**NDUFA7 NADH dehydrogenase [ubiquinone] 1 alpha subcomplex subunit 7, Equus caballus**

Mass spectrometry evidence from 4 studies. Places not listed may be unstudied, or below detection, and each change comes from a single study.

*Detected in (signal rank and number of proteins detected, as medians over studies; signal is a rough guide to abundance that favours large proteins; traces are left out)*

- left atrium	#260 of 2800 (2 studies, 150 to 360)
- left ventricle	#260 of 2700 (1 study)
- right atrium	#350 of 3000 (1 study)
- deep digital flexor tendon	#2300 of 3900 (1 study)
- myofibroblasts	#2200 of 3200 (1 study)
- common digital extensor tendon	#2500 of 3800 (1 study)
- superficial digital flexor tendon	#2800 of 4600 (1 study)